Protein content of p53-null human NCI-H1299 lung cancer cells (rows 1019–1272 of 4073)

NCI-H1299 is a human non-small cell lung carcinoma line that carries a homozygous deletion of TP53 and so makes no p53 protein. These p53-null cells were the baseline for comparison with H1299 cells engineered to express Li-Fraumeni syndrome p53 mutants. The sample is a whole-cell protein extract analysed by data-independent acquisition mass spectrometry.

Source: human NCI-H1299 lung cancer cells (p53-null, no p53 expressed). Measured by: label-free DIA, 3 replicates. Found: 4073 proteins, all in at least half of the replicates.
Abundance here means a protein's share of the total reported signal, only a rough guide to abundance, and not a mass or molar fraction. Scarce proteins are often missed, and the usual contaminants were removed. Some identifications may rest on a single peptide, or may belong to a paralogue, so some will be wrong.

{"rank": 1019, "gene": "USP39", "accession": "Q53GS9", "share (%)": 0.015}
{"rank": 1020, "gene": "EXOSC8", "accession": "Q96B26", "share (%)": 0.015}
{"rank": 1021, "gene": "PRPF3", "accession": "O43395", "share (%)": 0.014}
{"rank": 1022, "gene": "DNPH1", "accession": "O43598", "share (%)": 0.014}
{"rank": 1023, "gene": "PSMD12", "accession": "O00232", "share (%)": 0.014}
{"rank": 1024, "gene": "SNRNP40", "accession": "Q96DI7", "share (%)": 0.014}
{"rank": 1025, "gene": "BTF3", "accession": "P20290", "share (%)": 0.014}
{"rank": 1026, "gene": "GALK1", "accession": "P51570", "share (%)": 0.014}
{"rank": 1027, "gene": "LARP1", "accession": "Q6PKG0", "share (%)": 0.014}
{"rank": 1028, "gene": "NOLC1", "accession": "Q14978", "share (%)": 0.014}
{"rank": 1029, "gene": "NAA15", "accession": "Q9BXJ9", "share (%)": 0.014}
{"rank": 1030, "gene": "RPS27L", "accession": "Q71UM5", "share (%)": 0.014}
{"rank": 1031, "gene": "GYG1", "accession": "P46976", "share (%)": 0.014}
{"rank": 1032, "gene": "USO1", "accession": "O60763", "share (%)": 0.014}
{"rank": 1033, "gene": "LTA4H", "accession": "P09960", "share (%)": 0.014}
{"rank": 1034, "gene": "STT3A", "accession": "P46977", "share (%)": 0.014}
{"rank": 1035, "gene": "SEC13", "accession": "P55735", "share (%)": 0.014}
{"rank": 1036, "gene": "GAR1", "accession": "Q9NY12", "share (%)": 0.014}
{"rank": 1037, "gene": "COX7A2", "accession": "P14406", "share (%)": 0.014}
{"rank": 1038, "gene": "RCN2", "accession": "Q14257", "share (%)": 0.014}
{"rank": 1039, "gene": "SDCBP", "accession": "O00560", "share (%)": 0.014}
{"rank": 1040, "gene": "SF3B6", "accession": "Q9Y3B4", "share (%)": 0.014}
{"rank": 1041, "gene": "SURF4", "accession": "O15260", "share (%)": 0.014}
{"rank": 1042, "gene": "RRM2", "accession": "P31350", "share (%)": 0.014}
{"rank": 1043, "gene": "PLP2", "accession": "Q04941", "share (%)": 0.014}
{"rank": 1044, "gene": "CTSA", "accession": "P10619", "share (%)": 0.014}
{"rank": 1045, "gene": "CBFB", "accession": "Q13951", "share (%)": 0.014}
{"rank": 1046, "gene": "PNPT1", "accession": "Q8TCS8", "share (%)": 0.014}
{"rank": 1047, "gene": "AP1G1", "accession": "O43747", "share (%)": 0.014}
{"rank": 1048, "gene": "MAGED2", "accession": "Q9UNF1", "share (%)": 0.014}
{"rank": 1049, "gene": "API5", "accession": "Q9BZZ5", "share (%)": 0.014}
{"rank": 1050, "gene": "HNRNPUL1", "accession": "Q9BUJ2", "share (%)": 0.014}
{"rank": 1051, "gene": "TRIP13", "accession": "Q15645", "share (%)": 0.014}
{"rank": 1052, "gene": "NUDT8", "accession": "Q8WV74", "share (%)": 0.014}
{"rank": 1053, "gene": "CTSD", "accession": "P07339", "share (%)": 0.014}
{"rank": 1054, "gene": "THRAP3", "accession": "Q9Y2W1", "share (%)": 0.014}
{"rank": 1055, "gene": "ZNF207", "accession": "O43670", "share (%)": 0.014}
{"rank": 1056, "gene": "CRKL", "accession": "P46109", "share (%)": 0.014}
{"rank": 1057, "gene": "PES1", "accession": "O00541", "share (%)": 0.014}
{"rank": 1058, "gene": "TYMP", "accession": "P19971", "share (%)": 0.014}
{"rank": 1059, "gene": "HUWE1", "accession": "Q7Z6Z7", "share (%)": 0.014}
{"rank": 1060, "gene": "BCAP31", "accession": "P51572", "share (%)": 0.014}
{"rank": 1061, "gene": "CPSF6", "accession": "Q16630", "share (%)": 0.014}
{"rank": 1062, "gene": "PLOD3", "accession": "O60568", "share (%)": 0.014}
{"rank": 1063, "gene": "LIMA1", "accession": "Q9UHB6", "share (%)": 0.014}
{"rank": 1064, "gene": "PELP1", "accession": "Q8IZL8", "share (%)": 0.014}
{"rank": 1065, "gene": "ARHGAP1", "accession": "Q07960", "share (%)": 0.014}
{"rank": 1066, "gene": "MTDH", "accession": "Q86UE4", "share (%)": 0.014}
{"rank": 1067, "gene": "NCEH1", "accession": "Q6PIU2", "share (%)": 0.014}
{"rank": 1068, "gene": "DPY30", "accession": "Q9C005", "share (%)": 0.014}
{"rank": 1069, "gene": "UBLCP1", "accession": "Q8WVY7", "share (%)": 0.014}
{"rank": 1070, "gene": "WRNIP1", "accession": "Q96S55", "share (%)": 0.014}
{"rank": 1071, "gene": "ENOPH1", "accession": "Q9UHY7", "share (%)": 0.014}
{"rank": 1072, "gene": "DFFA", "accession": "O00273", "share (%)": 0.014}
{"rank": 1073, "gene": "ATPAF1", "accession": "Q5TC12", "share (%)": 0.014}
{"rank": 1074, "gene": "LYAR", "accession": "Q9NX58", "share (%)": 0.013}
{"rank": 1075, "gene": "CELF1", "accession": "Q92879", "share (%)": 0.013}
{"rank": 1076, "gene": "ILKAP", "accession": "Q9H0C8", "share (%)": 0.013}
{"rank": 1077, "gene": "SRRT", "accession": "Q9BXP5", "share (%)": 0.013}
{"rank": 1078, "gene": "MYO1C", "accession": "O00159", "share (%)": 0.013}
{"rank": 1079, "gene": "DHPS", "accession": "P49366", "share (%)": 0.013}
{"rank": 1080, "gene": "TMEM43", "accession": "Q9BTV4", "share (%)": 0.013}
{"rank": 1081, "gene": "SRPRB", "accession": "Q9Y5M8", "share (%)": 0.013}
{"rank": 1082, "gene": "MAT2B", "accession": "Q9NZL9", "share (%)": 0.013}
{"rank": 1083, "gene": "TRMT1", "accession": "Q9NXH9", "share (%)": 0.013}
{"rank": 1084, "gene": "MANF", "accession": "P55145", "share (%)": 0.013}
{"rank": 1085, "gene": "ERO1A", "accession": "Q96HE7", "share (%)": 0.013}
{"rank": 1086, "gene": "NPC2", "accession": "P61916", "share (%)": 0.013}
{"rank": 1087, "gene": "CRIP2", "accession": "P52943", "share (%)": 0.013}
{"rank": 1088, "gene": "CUL4B", "accession": "Q13620", "share (%)": 0.013}
{"rank": 1089, "gene": "HLA-A", "accession": "P04439", "share (%)": 0.013}
{"rank": 1090, "gene": "GON7", "accession": "Q9BXV9", "share (%)": 0.013}
{"rank": 1091, "gene": "RAB14", "accession": "P61106", "share (%)": 0.013}
{"rank": 1092, "gene": "BRIX1", "accession": "Q8TDN6", "share (%)": 0.013}
{"rank": 1093, "gene": "PRNP", "accession": "P04156", "share (%)": 0.013}
{"rank": 1094, "gene": "USP10", "accession": "Q14694", "share (%)": 0.013}
{"rank": 1095, "gene": "TMED10", "accession": "P49755", "share (%)": 0.013}
{"rank": 1096, "gene": "THOP1", "accession": "P52888", "share (%)": 0.013}
{"rank": 1097, "gene": "PDCD2L", "accession": "Q9BRP1", "share (%)": 0.013}
{"rank": 1098, "gene": "VPS29", "accession": "Q9UBQ0", "share (%)": 0.013}
{"rank": 1099, "gene": "SCFD1", "accession": "Q8WVM8", "share (%)": 0.013}
{"rank": 1100, "gene": "FAHD1", "accession": "Q6P587", "share (%)": 0.013}
{"rank": 1101, "gene": "TMEM109", "accession": "Q9BVC6", "share (%)": 0.013}
{"rank": 1102, "gene": "PM20D2", "accession": "Q8IYS1", "share (%)": 0.013}
{"rank": 1103, "gene": "GNB1", "accession": "P62873", "share (%)": 0.013}
{"rank": 1104, "gene": "DDB1", "accession": "Q16531", "share (%)": 0.013}
{"rank": 1105, "gene": "PSMB7", "accession": "Q99436", "share (%)": 0.013}
{"rank": 1106, "gene": "SEC23A", "accession": "Q15436", "share (%)": 0.013}
{"rank": 1107, "gene": "DPYSL2", "accession": "Q16555", "share (%)": 0.013}
{"rank": 1108, "gene": "PEA15", "accession": "Q15121", "share (%)": 0.013}
{"rank": 1109, "gene": "MRTO4", "accession": "Q9UKD2", "share (%)": 0.013}
{"rank": 1110, "gene": "GNL1", "accession": "P36915", "share (%)": 0.013}
{"rank": 1111, "gene": "RNPS1", "accession": "Q15287", "share (%)": 0.013}
{"rank": 1112, "gene": "CHMP4B", "accession": "Q9H444", "share (%)": 0.013}
{"rank": 1113, "gene": "CBX1", "accession": "P83916", "share (%)": 0.013}
{"rank": 1114, "gene": "AK4", "accession": "P27144", "share (%)": 0.013}
{"rank": 1115, "gene": "NUP88", "accession": "Q99567", "share (%)": 0.013}
{"rank": 1116, "gene": "GNAI2", "accession": "P04899", "share (%)": 0.013}
{"rank": 1117, "gene": "DENR", "accession": "O43583", "share (%)": 0.013}
{"rank": 1118, "gene": "SH3KBP1", "accession": "Q96B97", "share (%)": 0.013}
{"rank": 1119, "gene": "DIAPH1", "accession": "O60610", "share (%)": 0.013}
{"rank": 1120, "gene": "NDUFA5", "accession": "Q16718", "share (%)": 0.013}
{"rank": 1121, "gene": "PSMD8", "accession": "P48556", "share (%)": 0.013}
{"rank": 1122, "gene": "RPN2", "accession": "P04844", "share (%)": 0.013}
{"rank": 1123, "gene": "EIF3L", "accession": "Q9Y262", "share (%)": 0.013}
{"rank": 1124, "gene": "PHGDH", "accession": "O43175", "share (%)": 0.013}
{"rank": 1125, "gene": "DYNC1LI1", "accession": "Q9Y6G9", "share (%)": 0.013}
{"rank": 1126, "gene": "NHERF1", "accession": "O14745", "share (%)": 0.013}
{"rank": 1127, "gene": "NUP214", "accession": "P35658", "share (%)": 0.013}
{"rank": 1128, "gene": "TOLLIP", "accession": "Q9H0E2", "share (%)": 0.013}
{"rank": 1129, "gene": "MAP1B", "accession": "P46821", "share (%)": 0.013}
{"rank": 1130, "gene": "TOR1AIP1", "accession": "Q5JTV8", "share (%)": 0.013}
{"rank": 1131, "gene": "RNPEP", "accession": "Q9H4A4", "share (%)": 0.013}
{"rank": 1132, "gene": "SEC31A", "accession": "O94979", "share (%)": 0.013}
{"rank": 1133, "gene": "GSPT2", "accession": "Q8IYD1", "share (%)": 0.013}
{"rank": 1134, "gene": "GRWD1", "accession": "Q9BQ67", "share (%)": 0.013}
{"rank": 1135, "gene": "TWF1", "accession": "Q12792", "share (%)": 0.013}
{"rank": 1136, "gene": "B2M", "accession": "P61769", "share (%)": 0.013}
{"rank": 1137, "gene": "VAPB", "accession": "O95292", "share (%)": 0.013}
{"rank": 1138, "gene": "PSMD7", "accession": "P51665", "share (%)": 0.013}
{"rank": 1139, "gene": "RIDA", "accession": "P52758", "share (%)": 0.013}
{"rank": 1140, "gene": "MFF", "accession": "Q9GZY8", "share (%)": 0.013}
{"rank": 1141, "gene": "CBX5", "accession": "P45973", "share (%)": 0.013}
{"rank": 1142, "gene": "GPD2", "accession": "P43304", "share (%)": 0.013}
{"rank": 1143, "gene": "POR", "accession": "P16435", "share (%)": 0.012}
{"rank": 1144, "gene": "SCCPDH", "accession": "Q8NBX0", "share (%)": 0.012}
{"rank": 1145, "gene": "BUD31", "accession": "P41223", "share (%)": 0.012}
{"rank": 1146, "gene": "PPP1R14B", "accession": "Q96C90", "share (%)": 0.012}
{"rank": 1147, "gene": "RBM42", "accession": "Q9BTD8", "share (%)": 0.012}
{"rank": 1148, "gene": "DAP3", "accession": "P51398", "share (%)": 0.012}
{"rank": 1149, "gene": "MDC1", "accession": "Q14676", "share (%)": 0.012}
{"rank": 1150, "gene": "DNAAF5", "accession": "Q86Y56", "share (%)": 0.012}
{"rank": 1151, "gene": "IGF2R", "accession": "P11717", "share (%)": 0.012}
{"rank": 1152, "gene": "ASNS", "accession": "P08243", "share (%)": 0.012}
{"rank": 1153, "gene": "PAK1", "accession": "Q13153", "share (%)": 0.012}
{"rank": 1154, "gene": "HAT1", "accession": "O14929", "share (%)": 0.012}
{"rank": 1155, "gene": "COPE", "accession": "O14579", "share (%)": 0.012}
{"rank": 1156, "gene": "VKORC1", "accession": "Q9BQB6", "share (%)": 0.012}
{"rank": 1157, "gene": "SNRPE", "accession": "P62304", "share (%)": 0.012}
{"rank": 1158, "gene": "DCXR", "accession": "Q7Z4W1", "share (%)": 0.012}
{"rank": 1159, "gene": "AMPD2", "accession": "Q01433", "share (%)": 0.012}
{"rank": 1160, "gene": "TRIR", "accession": "Q9BQ61", "share (%)": 0.012}
{"rank": 1161, "gene": "CBR3", "accession": "O75828", "share (%)": 0.012}
{"rank": 1162, "gene": "ACSL3", "accession": "O95573", "share (%)": 0.012}
{"rank": 1163, "gene": "EIF3M", "accession": "Q7L2H7", "share (%)": 0.012}
{"rank": 1164, "gene": "ACO1", "accession": "P21399", "share (%)": 0.012}
{"rank": 1165, "gene": "MSH6", "accession": "P52701", "share (%)": 0.012}
{"rank": 1166, "gene": "IPO9", "accession": "Q96P70", "share (%)": 0.012}
{"rank": 1167, "gene": "RPA2", "accession": "P15927", "share (%)": 0.012}
{"rank": 1168, "gene": "RSU1", "accession": "Q15404", "share (%)": 0.012}
{"rank": 1169, "gene": "IMPDH1", "accession": "P20839", "share (%)": 0.012}
{"rank": 1170, "gene": "CHD2", "accession": "O14647", "share (%)": 0.012}
{"rank": 1171, "gene": "AP2A1", "accession": "O95782", "share (%)": 0.012}
{"rank": 1172, "gene": "GFPT2", "accession": "O94808", "share (%)": 0.012}
{"rank": 1173, "gene": "MTREX", "accession": "P42285", "share (%)": 0.012}
{"rank": 1174, "gene": "SUCLG1", "accession": "P53597", "share (%)": 0.012}
{"rank": 1175, "gene": "AIP", "accession": "O00170", "share (%)": 0.012}
{"rank": 1176, "gene": "SOD2", "accession": "P04179", "share (%)": 0.012}
{"rank": 1177, "gene": "APMAP", "accession": "Q9HDC9", "share (%)": 0.012}
{"rank": 1178, "gene": "ADISSP", "accession": "Q9GZN8", "share (%)": 0.012}
{"rank": 1179, "gene": "LSM1", "accession": "O15116", "share (%)": 0.012}
{"rank": 1180, "gene": "MRPS34", "accession": "P82930", "share (%)": 0.012}
{"rank": 1181, "gene": "TPR", "accession": "P12270", "share (%)": 0.012}
{"rank": 1182, "gene": "DDX6", "accession": "P26196", "share (%)": 0.012}
{"rank": 1183, "gene": "DIABLO", "accession": "Q9NR28", "share (%)": 0.012}
{"rank": 1184, "gene": "SUMO1", "accession": "P63165", "share (%)": 0.012}
{"rank": 1185, "gene": "PIN1", "accession": "Q13526", "share (%)": 0.012}
{"rank": 1186, "gene": "HMGN2", "accession": "P05204", "share (%)": 0.012}
{"rank": 1187, "gene": "MTHFD2", "accession": "P13995", "share (%)": 0.012}
{"rank": 1188, "gene": "TIMM50", "accession": "Q3ZCQ8", "share (%)": 0.012}
{"rank": 1189, "gene": "EIF4G1", "accession": "Q04637", "share (%)": 0.012}
{"rank": 1190, "gene": "COPS8", "accession": "Q99627", "share (%)": 0.012}
{"rank": 1191, "gene": "PRKACA", "accession": "P17612", "share (%)": 0.012}
{"rank": 1192, "gene": "DDAH1", "accession": "O94760", "share (%)": 0.012}
{"rank": 1193, "gene": "MRPS27", "accession": "Q92552", "share (%)": 0.012}
{"rank": 1194, "gene": "PSME2", "accession": "Q9UL46", "share (%)": 0.012}
{"rank": 1195, "gene": "ARPC5", "accession": "O15511", "share (%)": 0.012}
{"rank": 1196, "gene": "TMCO1", "accession": "Q9UM00", "share (%)": 0.012}
{"rank": 1197, "gene": "CFDP1", "accession": "Q9UEE9", "share (%)": 0.012}
{"rank": 1198, "gene": "UBFD1", "accession": "O14562", "share (%)": 0.012}
{"rank": 1199, "gene": "TAF15", "accession": "Q92804", "share (%)": 0.012}
{"rank": 1200, "gene": "FTSJ3", "accession": "Q8IY81", "share (%)": 0.012}
{"rank": 1201, "gene": "CAP2", "accession": "P40123", "share (%)": 0.012}
{"rank": 1202, "gene": "PITPNB", "accession": "P48739", "share (%)": 0.012}
{"rank": 1203, "gene": "MRPL12", "accession": "P52815", "share (%)": 0.012}
{"rank": 1204, "gene": "NDUFS8", "accession": "O00217", "share (%)": 0.012}
{"rank": 1205, "gene": "GNAS", "accession": "P63092", "share (%)": 0.012}
{"rank": 1206, "gene": "TBL3", "accession": "Q12788", "share (%)": 0.012}
{"rank": 1207, "gene": "TAX1BP3", "accession": "O14907", "share (%)": 0.012}
{"rank": 1208, "gene": "MPDU1", "accession": "O75352", "share (%)": 0.012}
{"rank": 1209, "gene": "DDX46", "accession": "Q7L014", "share (%)": 0.012}
{"rank": 1210, "gene": "TNPO3", "accession": "Q9Y5L0", "share (%)": 0.012}
{"rank": 1211, "gene": "AASDHPPT", "accession": "Q9NRN7", "share (%)": 0.012}
{"rank": 1212, "gene": "ACTL6A", "accession": "O96019", "share (%)": 0.012}
{"rank": 1213, "gene": "UBE2G1", "accession": "P62253", "share (%)": 0.012}
{"rank": 1214, "gene": "UCHL5", "accession": "Q9Y5K5", "share (%)": 0.012}
{"rank": 1215, "gene": "GNS", "accession": "P15586", "share (%)": 0.012}
{"rank": 1216, "gene": "GTPBP4", "accession": "Q9BZE4", "share (%)": 0.012}
{"rank": 1217, "gene": "RHOXF2B/RHOXF2", "accession": "P0C7M4", "share (%)": 0.012}
{"rank": 1218, "gene": "HDGFL2", "accession": "Q7Z4V5", "share (%)": 0.012}
{"rank": 1219, "gene": "IFT27", "accession": "Q9BW83", "share (%)": 0.012}
{"rank": 1220, "gene": "ERAP1", "accession": "Q9NZ08", "share (%)": 0.011}
{"rank": 1221, "gene": "EBNA1BP2", "accession": "Q99848", "share (%)": 0.011}
{"rank": 1222, "gene": "STXBP1", "accession": "P61764", "share (%)": 0.011}
{"rank": 1223, "gene": "BRAT1", "accession": "Q6PJG6", "share (%)": 0.011}
{"rank": 1224, "gene": "RRBP1", "accession": "Q9P2E9", "share (%)": 0.011}
{"rank": 1225, "gene": "PLS1", "accession": "Q14651", "share (%)": 0.011}
{"rank": 1226, "gene": "FDPS", "accession": "P14324", "share (%)": 0.011}
{"rank": 1227, "gene": "ATG3", "accession": "Q9NT62", "share (%)": 0.011}
{"rank": 1228, "gene": "TWF2", "accession": "Q6IBS0", "share (%)": 0.011}
{"rank": 1229, "gene": "BZW1", "accession": "Q7L1Q6", "share (%)": 0.011}
{"rank": 1230, "gene": "ATOX1", "accession": "O00244", "share (%)": 0.011}
{"rank": 1231, "gene": "KLC2", "accession": "Q9H0B6", "share (%)": 0.011}
{"rank": 1232, "gene": "ELOC", "accession": "Q15369", "share (%)": 0.011}
{"rank": 1233, "gene": "COPG1", "accession": "Q9Y678", "share (%)": 0.011}
{"rank": 1234, "gene": "ATP6V1B2", "accession": "P21281", "share (%)": 0.011}
{"rank": 1235, "gene": "LUC7L2", "accession": "Q9Y383", "share (%)": 0.011}
{"rank": 1236, "gene": "MARCKS", "accession": "P29966", "share (%)": 0.011}
{"rank": 1237, "gene": "IRF2BPL", "accession": "Q9H1B7", "share (%)": 0.011}
{"rank": 1238, "gene": "POLE3", "accession": "Q9NRF9", "share (%)": 0.011}
{"rank": 1239, "gene": "HSBP1", "accession": "O75506", "share (%)": 0.011}
{"rank": 1240, "gene": "PLD3", "accession": "Q8IV08", "share (%)": 0.011}
{"rank": 1241, "gene": "HK1", "accession": "P19367", "share (%)": 0.011}
{"rank": 1242, "gene": "CAST", "accession": "P20810", "share (%)": 0.011}
{"rank": 1243, "gene": "TIMM44", "accession": "O43615", "share (%)": 0.011}
{"rank": 1244, "gene": "CCDC124", "accession": "Q96CT7", "share (%)": 0.011}
{"rank": 1245, "gene": "MBNL1", "accession": "Q9NR56", "share (%)": 0.011}
{"rank": 1246, "gene": "FKBP2", "accession": "P26885", "share (%)": 0.011}
{"rank": 1247, "gene": "SQSTM1", "accession": "Q13501", "share (%)": 0.011}
{"rank": 1248, "gene": "SMU1", "accession": "Q2TAY7", "share (%)": 0.011}
{"rank": 1249, "gene": "SEC16A", "accession": "O15027", "share (%)": 0.011}
{"rank": 1250, "gene": "PSMD9", "accession": "O00233", "share (%)": 0.011}
{"rank": 1251, "gene": "DDX42", "accession": "Q86XP3", "share (%)": 0.011}
{"rank": 1252, "gene": "SART1", "accession": "O43290", "share (%)": 0.011}
{"rank": 1253, "gene": "MRI1", "accession": "Q9BV20", "share (%)": 0.011}
{"rank": 1254, "gene": "PPP4C", "accession": "P60510", "share (%)": 0.011}
{"rank": 1255, "gene": "ATP5PF", "accession": "P18859", "share (%)": 0.011}
{"rank": 1256, "gene": "PSME3", "accession": "P61289", "share (%)": 0.011}
{"rank": 1257, "gene": "SMC4", "accession": "Q9NTJ3", "share (%)": 0.011}
{"rank": 1258, "gene": "PPP1CC", "accession": "P36873", "share (%)": 0.011}
{"rank": 1259, "gene": "DR1", "accession": "Q01658", "share (%)": 0.011}
{"rank": 1260, "gene": "EIF4E", "accession": "P06730", "share (%)": 0.011}
{"rank": 1261, "gene": "HDAC1", "accession": "Q13547", "share (%)": 0.011}
{"rank": 1262, "gene": "NDUFS1", "accession": "P28331", "share (%)": 0.011}
{"rank": 1263, "gene": "EXOSC6", "accession": "Q5RKV6", "share (%)": 0.011}
{"rank": 1264, "gene": "MRPS9", "accession": "P82933", "share (%)": 0.011}
{"rank": 1265, "gene": "MTCH2", "accession": "Q9Y6C9", "share (%)": 0.011}
{"rank": 1266, "gene": "UTP14A", "accession": "Q9BVJ6", "share (%)": 0.011}
{"rank": 1267, "gene": "DCPS", "accession": "Q96C86", "share (%)": 0.011}
{"rank": 1268, "gene": "HTRA2", "accession": "O43464", "share (%)": 0.011}
{"rank": 1269, "gene": "OXSR1", "accession": "O95747", "share (%)": 0.011}
{"rank": 1270, "gene": "DPP9", "accession": "Q86TI2", "share (%)": 0.011}
{"rank": 1271, "gene": "NDUFA13", "accession": "Q9P0J0", "share (%)": 0.011}
{"rank": 1272, "gene": "MAP2K3", "accession": "P46734", "share (%)": 0.011}